**Sqstm1 Sequestosome-1 in Mus musculus [Q64337] (entries 1 to 237 of 474)**

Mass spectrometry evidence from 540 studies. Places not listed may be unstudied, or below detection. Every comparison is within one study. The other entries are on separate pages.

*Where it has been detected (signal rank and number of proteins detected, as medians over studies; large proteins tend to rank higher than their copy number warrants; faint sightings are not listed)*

- mast cells [#87 of 6600 (1 study)]
- ML-1 cells [#180 of 7000 (1 study)]
- pulmonary artery smooth muscle cells [#100 of 2200 (1 study)]
- cancer-associated fibroblasts [#220 of 5500 (1 study)]
- J774A.1 cells (Mus musculus with Mycobacterium smegmatis) [#74 of 430 (1 study)]
- Renca cells [#150 of 920 (1 study)]
- B16-F10 cells [#520 of 7400 (1 study)]
- bone marrow-derived macrophages (Mus musculus with Mycobacterium avium) [#300 of 2100 (1 study)]
- IMG microglial cells [#610 of 7700 (2 studies, 430 to 790)]
- C2C12 cells [#610 of 6100 (2 studies, 390 to 830)]
- lymph node fibroblastic reticular cells [#420 of 2800 (1 study)]
- RAW264.7 cells (Mus musculus with Streptococcus suis) [#440 of 2800 (1 study)]
- small cell lung cancer cells [#640 of 5700 (1 study)]
- primary myoblasts [#600 of 5000 (2 studies, 520 to 690)]
- CLU177 cells [#550 of 4100 (1 study)]
- bone marrow-derived dendritic cells [#520 of 3200 (1 study)]
- RIL-175 cells [#400 of 1900 (1 study)]
- pancreatic cancer cells [#870 of 7100 (1 study)]
- bone marrow-derived macrophages [#670 of 3600 (13 studies, middle half 640 to 1100)]
- MIN6 cells [#850 of 5600 (2 studies, 510 to 1200)]
- E0771 cells [#950 of 6000 (1 study)]
- J774A.1 cells [#700 of 3200 (2 studies, 210 to 1200)]
- Hoxb8-derived macrophages [#940 of 5100 (2 studies, 800 to 1100)]
- renal proximal tubule cells [#600 of 2000 (1 study)]
- hepatocytes [#1000 of 5300 (4 studies, 710 to 1800)]
- MutuDC cells [#1100 of 6400 (1 study)]
- Neuro-2a cells [#1000 of 5200 (4 studies, 400 to 3300)]
- cerebrospinal fluid [#680 of 2200 (3 studies, 530 to 1100)]
- GT1-7 cells [#920 of 3700 (1 study)]
- MPC3 cells [#770 of 2500 (1 study)]
- primary hepatocytes [#1100 of 4900 (2 studies, 780 to 1400)]
- liver sinusoidal endothelial cells [#1200 of 6500 (1 study)]
- macrophages [#1200 of 5500 (2 studies, 790 to 1500)]
- Pfa1 cells [#990 of 4100 (1 study)]
- granulosa cells [#890 of 3200 (1 study)]
- lung neutrophils [#1000 of 4200 (1 study)]
- natural killer cells [#1100 of 4600 (2 studies, 500 to 1600)]
- BV-2 cells [#1200 of 6000 (5 studies, 750 to 3200)]
- cultured microglia [#1300 of 7000 (1 study)]
- pancreatic islets [#1200 of 5900 (5 studies, 980 to 3300)]
- RAW264.7 cells [#1000 of 3800 (6 studies, 760 to 1600)]
- KP-1 cells [#990 of 3600 (1 study)]
- Y1 cells [#970 of 3400 (1 study)]
- BMA3.1A7 cells [#1200 of 5500 (1 study)]
- Hepa 1-6 cells [#1300 of 6100 (2 studies, 480 to 2200)]
- mammary tumor cells [#900 of 2700 (1 study)]
- immortalized bone marrow-derived macrophages [#1200 of 4400 (5 studies, 750 to 1400)]
- embryonic fibroblasts [#1300 of 5500 (25 studies, middle half 970 to 1700)]
- NCU10K cells [#1100 of 3600 (1 study)]
- C2C12 myoblasts [#740 of 1700 (1 study)]
- NIH-3T3 cells [#1200 of 4600 (8 studies, middle half 920 to 1300)]
- LM3 cells [#1400 of 5800 (1 study)]
- KPK cells [#1100 of 3700 (1 study)]
- mini-oocytes [#1400 of 6000 (1 study)]
- dorsal root ganglion [#1600 of 7900 (3 studies, 1500 to 3000)]
- tenocytes [#1500 of 6200 (1 study)]
- pericytes [#1300 of 5000 (1 study)]
- kidney medullary cells [#1200 of 4200 (1 study)]
- lung adenocarcinoma cells [#1500 of 5500 (1 study)]
- activated B cells [#1800 of 7800 (2 studies, 1500 to 2000)]
- 3T3-L1 adipocytes [#1100 of 3000 (1 study)]
- CD8+ T cells [#1700 of 6600 (11 studies, middle half 1400 to 2400)]
- TtT/GF cells [#920 of 2000 (1 study)]
- gonadal white adipocytes [#1900 of 7600 (1 study)]
- tibialis anterior muscle [#960 of 2000 (1 study)]
- Ba/F3 cells [#1600 of 5700 (1 study)]
- glomerulus [#1700 of 6300 (3 studies, 1300 to 2500)]
- immortalized macrophages [#1600 of 4900 (1 study)]
- cytotoxic T cells [#1800 of 6600 (5 studies, 1300 to 2200)]
- B16 cells [#1700 of 5600 (1 study)]
- AML12 cells [#1400 of 4100 (3 studies, 1400 to 1500)]
- T cells [#2000 of 7400 (1 study)]
- mIMCD-3 cells [#1600 of 5100 (2 studies, 1400 to 1800)]
- morula [#1300 of 3300 (1 study)]
- MEF cells [#1600 of 5100 (1 study)]
- Pfa1 embryonic fibroblasts [#1000 of 1900 (1 study)]
- liver-recruited macrophages [#1600 of 4600 (1 study)]
- hepatoma cells [#2200 of 8600 (1 study)]
- CT26 cells [#1100 of 2100 (1 study)]
- cortical thymic epithelial cells [#1300 of 2900 (1 study)]
- iKras PDAC cells [#1700 of 5100 (1 study)]
- CGR8 cells [#1900 of 6000 (1 study)]
- osteoclasts [#1400 of 3400 (1 study)]
- bone marrow-derived dendritic cells (Mus musculus with Murine coronavirus) [#1200 of 2600 (1 study)]
- rectus femoris muscle [#1300 of 2700 (1 study)]
- bEnd.3 cells [#1800 of 5300 (2 studies, 1700 to 2000)]
- forebrain excitatory neurons [#1700 of 4700 (1 study)]
- C2C12 myotubes [#1600 of 3800 (3 studies, 820 to 1600)]
- hippocampal neurons [#2300 of 8000 (1 study)]
- cortical neurons (Mus musculus with West Nile virus) [#1800 of 4800 (1 study)]
- soleus muscle [#1800 of 4800 (5 studies, 1500 to 2600)]
- podocytes [#2200 of 7400 (1 study)]
- diaphragm [#2000 of 6100 (1 study)]
- Paneth cells (Mus musculus with Salmonella enterica) [#1800 of 4600 (1 study)]
- fibroblasts [#2100 of 6400 (2 studies, 1300 to 3000)]
- hypothalamus [#2100 of 6300 (5 studies, 1400 to 3500)]
- cortical neurons [#2100 of 5800 (6 studies, 1700 to 3700)]
- reprogrammed hepatocytes [#1700 of 3800 (1 study)]
- hematopoietic progenitor cells [#2300 of 6600 (1 study)]
- NSC-34 cells [#2200 of 6300 (1 study)]
- gastruloids [#2000 of 5000 (1 study)]
- gastrocnemius muscle [#1700 of 3400 (5 studies, 1200 to 1800)]
- epididymal white adipose tissue [#2200 of 6200 (3 studies, 830 to 3700)]
- muscle stem cells [#2200 of 5900 (2 studies, 1600 to 2800)]
- ovary [#2400 of 6900 (2 studies, 1700 to 3100)]
- blood progenitor cells [#2600 of 8300 (1 study)]
- activated T cells [#1400 of 2300 (1 study)]
- spermatogonia [#2300 of 5900 (2 studies, 1800 to 2800)]
- Hoxb8 progenitor cells [#2100 of 4800 (1 study)]
- skeletal muscle [#1900 of 3800 (7 studies, 1400 to 2600)]
- Th17 cells [#1700 of 3100 (1 study)]
- lung tumor [#2300 of 5500 (1 study)]
- γδT17 cells [#2400 of 6100 (1 study)]
- pancreatic cancer organoids [#2200 of 5100 (1 study)]
- astrocytes [#2500 of 6800 (2 studies, 2100 to 3000)]
- neural stem cells [#2500 of 6500 (2 studies, 2100 to 2900)]
- kidney glomerulus [#2900 of 8800 (1 study)]
- spinal cord macrophages [#2800 of 8400 (1 study)]
- spinal cord neural stem cells [#2300 of 5400 (1 study)]
- kidney abscess (Mus musculus with Staphylococcus aureus) [#1500 of 2100 (1 study)]
- quadriceps muscle [#2100 of 4200 (2 studies, 2000 to 2200)]
- colon [#3000 of 8800 (3 studies, 2700 to 3900)]
- cerebral cortex [#2600 of 6500 (10 studies, middle half 2400 to 3000)]
- preCFU-E bone marrow progenitors [#2200 of 4400 (1 study)]
- leukemia stem cells [#2600 of 6100 (2 studies, 2200 to 3000)]
- B cells [#2800 of 6800 (2 studies, 2200 to 3400)]
- testis [#3000 of 7800 (4 studies, 1900 to 3800)]
- T-cell blasts [#2200 of 4100 (1 study)]
- colon epithelial cells [#2900 of 6800 (3 studies, 1100 to 3800)]
- peritoneal mast cells [#2400 of 4700 (1 study)]
- pancreas [#3000 of 7400 (2 studies, 2600 to 3400)]
- lung fibroblasts [#2900 of 7100 (1 study)]
- striatum [#2700 of 6100 (4 studies, 2600 to 5000)]
- full-grown oocytes [#2000 of 3400 (1 study)]
- activated CD4+ T cells [#2400 of 4600 (2 studies, 2200 to 2700)]
- spleen [#3100 of 7500 (9 studies, middle half 2700 to 3400)]
- thymus [#3200 of 7900 (2 studies, 2900 to 3500)]
- muscle [#2100 of 3500 (1 study)]
- visceral adipose tissue [#2900 of 6300 (2 studies, 2200 to 3500)]
- brain [#2700 of 5700 (30 studies, middle half 2200 to 3600)]
- frontal cortex [#2700 of 5400 (2 studies, 2600 to 2800)]
- Paneth cells [#2500 of 4600 (1 study)]
- mixed forebrain culture [#2100 of 3300 (1 study)]
- hippocampus [#2700 of 5700 (20 studies, middle half 2400 to 3000)]
- LLC cells [#2700 of 5500 (1 study)]
- liver [#2700 of 5600 (54 studies, middle half 2200 to 3400)]
- nucleus accumbens [#2200 of 3400 (2 studies, 960 to 3400)]
- neuroblastoma tumor [#3400 of 8200 (2 studies, 2900 to 3800)]
- primary neurons [#3600 of 9200 (1 study)]
- brainstem [#2600 of 5000 (2 studies, 2200 to 3000)]
- gonadal adipose tissue [#3000 of 6400 (1 study)]
- prefrontal cortex [#3000 of 6200 (3 studies, 2900 to 3600)]
- cecum [#2500 of 4200 (1 study)]
- spleen T cells [#2200 of 3300 (1 study)]
- peritoneal macrophages [#3200 of 6800 (1 study)]
- posterior presomitic mesoderm [#3400 of 7400 (1 study)]
- alveolar type 2 cells [#2400 of 3700 (1 study)]
- Hoxb8-derived neutrophils [#2500 of 3900 (1 study)]
- corpus callosum [#2800 of 5100 (2 studies, 2100 to 3500)]
- Th2 cells [#3300 of 7200 (2 studies, 2800 to 3800)]
- cortico-hippocampal neurons [#2400 of 3800 (1 study)]
- microglia [#3100 of 6100 (6 studies, 870 to 5200)]
- kidney [#3200 of 6700 (11 studies, middle half 2700 to 4200)]
- heart left ventricle [#2700 of 4700 (2 studies, 2400 to 3100)]
- naive CD8+ T cells [#2600 of 4300 (1 study)]
- spinal cord [#2400 of 3500 (3 studies, 1600 to 3700)]
- heart [#2800 of 4800 (14 studies, middle half 2400 to 3300)]
- calvarial osteoblasts [#2800 of 4800 (1 study)]
- retinal progenitor cells [#2800 of 4700 (1 study)]
- right ventricle [#2900 of 5000 (2 studies, 2800 to 3000)]
- CD4+ T cells [#3500 of 7100 (7 studies, 2300 to 4300)]
- naive CD4+ T cells [#2500 of 3800 (2 studies, 2000 to 3100)]
- embryonic stem cells [#2900 of 5000 (18 studies, middle half 2300 to 3300)]
- spleen B cells [#3200 of 5900 (2 studies, 3100 to 3200)]
- liver endothelial cells [#2600 of 4100 (1 study)]
- subcutaneous adipose tissue [#3300 of 6200 (2 studies, 2500 to 4000)]
- bone marrow neutrophils [#2700 of 4200 (1 study)]
- left ventricle [#2900 of 4900 (3 studies, 2500 to 3100)]
- pluripotent stem cells [#3600 of 7000 (1 study)]
- splenic red pulp macrophages [#3400 of 6400 (1 study)]
- blastocyst [#3100 of 5100 (2 studies, 2700 to 3400)]
- preMegE bone marrow progenitors [#2800 of 4200 (1 study)]
- adipose tissue [#3500 of 6500 (1 study)]
- pancreatic epithelial cells [#3200 of 5400 (1 study)]
- lymph node T cells [#3600 of 7000 (1 study)]
- embryo head [#3700 of 7400 (1 study)]
- lung [#3500 of 6300 (13 studies, middle half 2600 to 3900)]
- round spermatids [#3400 of 6100 (2 studies, 3400 to 3500)]
- bone marrow pro/pre-B cells [#2800 of 4200 (1 study)]
- bone marrow monocytes [#2800 of 4100 (1 study)]
- thalamus [#4100 of 8800 (1 study)]
- anterior presomitic mesoderm [#3800 of 7500 (1 study)]
- paw skin [#3700 of 6900 (2 studies, 3300 to 4000)]
- cultured hippocampal neurons [#2900 of 4400 (1 study)]
- cortex [#3300 of 5400 (2 studies, 2900 to 3700)]
- thoracic aorta [#4000 of 7900 (1 study)]
- subcutaneous white adipose tissue [#3500 of 6100 (3 studies, 3300 to 4000)]
- retina [#3600 of 6500 (4 studies, 3000 to 4000)]
- right atrium [#3300 of 5500 (1 study)]
- sciatic nerve [#3800 of 7000 (3 studies, 3100 to 4600)]
- neocortex [#3200 of 5100 (1 study)]
- embryo [#3400 of 5700 (1 study)]
- brown adipose tissue [#3500 of 6000 (4 studies, 2900 to 4200)]
- spinal cord stem cell cultures [#3200 of 4900 (1 study)]
- cerebellum [#3600 of 6300 (6 studies, 2300 to 4400)]
- left atrium [#3400 of 5500 (1 study)]
- intestinal epithelial cells [#4000 of 7300 (1 study)]
- bone marrow [#4100 of 7600 (2 studies, 2700 to 5400)]
- head [#3600 of 5800 (1 study)]
- peritoneal exudate cells [#3300 of 4700 (1 study)]
- somites [#4100 of 7500 (1 study)]
- embryonic cerebral cortex [#3800 of 6200 (2 studies, 3000 to 4500)]
- skin fibroblasts [#3500 of 5400 (1 study)]
- large intestine [#4200 of 7300 (1 study)]
- AML cells [#3700 of 5600 (1 study)]
- cardiac outflow tract [#3900 of 6200 (1 study)]
- stomach [#4300 of 7400 (2 studies, 3700 to 4900)]
- brain endothelial cells [#4000 of 6400 (2 studies, 3200 to 4800)]
- colon epithelium (Mus musculus with Citrobacter rodentium) [#4100 of 6300 (1 study)]
- MH22a cells [#4100 of 6300 (1 study)]
- neural retina [#4100 of 6200 (2 studies, 3600 to 4700)]
- intestine [#4800 of 8000 (1 study)]
- blood myeloid cells [#4100 of 6000 (1 study)]
- cortical astrocytes [#4400 of 6500 (1 study)]
- glomeruli [#5400 of 9700 (1 study)]

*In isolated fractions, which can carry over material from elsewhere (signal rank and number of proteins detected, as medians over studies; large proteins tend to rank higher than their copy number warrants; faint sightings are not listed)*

- B16-F1R2 cells, extracellular vesicles [#24 of 1500 (1 study)]
- B16-F10 cells, extracellular vesicles [#40 of 1400 (2 studies, 40 to 41)]
- B16-F1 cells, extracellular vesicles [#71 of 1500 (1 study)]
- GT1-7 cells, light organelle pellet [#130 of 3500 (1 study)]
- B16-F10 cells, protein aggregates [#82 of 1400 (1 study)]
- Neuro-2a cells, insoluble fraction [#73 of 800 (1 study)]
- E0771 LM2 cells, plasma membrane [#230 of 3300 (1 study)]
- K7M2 cells, extracellular vesicles [#110 of 700 (1 study)]
- GT1-7 cells, mitochondria [#300 of 3400 (1 study)]
- cancer-associated fibroblasts, culture medium [#350 of 3400 (1 study)]
- T-cell blasts, exosomes [#340 of 3100 (1 study)]
- gonadal white adipocytes, culture medium [#630 of 6900 (1 study)]